== guk-1 (guanylate kinase) in Caenorhabditis elegans ==

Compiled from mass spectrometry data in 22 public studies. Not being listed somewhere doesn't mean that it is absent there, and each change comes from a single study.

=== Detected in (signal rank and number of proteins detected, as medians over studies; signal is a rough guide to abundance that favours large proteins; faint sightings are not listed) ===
* young adult | no. 1000 of 5200 (2 studies, 820 to 1200)
* dauer larva | no. 960 of 3100 (1 study)
* embryo | no. 790 of 1900 (1 study)
* whole animal | no. 1300 of 4700 (4 studies, 1200 to 2300)
* whole body | no. 1300 of 5100 (5 studies, 1300 to 2300)
* intestine | no. 950 of 2100 (1 study)
* larva | no. 1300 of 3300 (1 study)
* whole organism | no. 1500 of 4100 (6 studies, 1200 to 2100)
* gonad | no. 1700 of 2700 (1 study)

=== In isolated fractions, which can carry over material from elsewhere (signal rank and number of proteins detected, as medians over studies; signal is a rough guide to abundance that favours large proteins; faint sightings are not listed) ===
* whole-animal lysate, soluble fraction | no. 880 of 4000 (1 study)

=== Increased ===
* adult day 10 vs adult day 1 — single whole adult Caenorhabditis elegans worms — 1.6× (n=10)
* added Sip1 vs no added chaperone — insoluble fraction of lysate from non-synchronized hsp-17 deletion Caenorhabditis elegans heated at 37 °C — 2.1× (n=4)

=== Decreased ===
* L3 larvae (exiting dauer) vs dauer larvae — whole daf-2(e1370) mutant Caenorhabditis elegans larvae — 2.1× (n=3)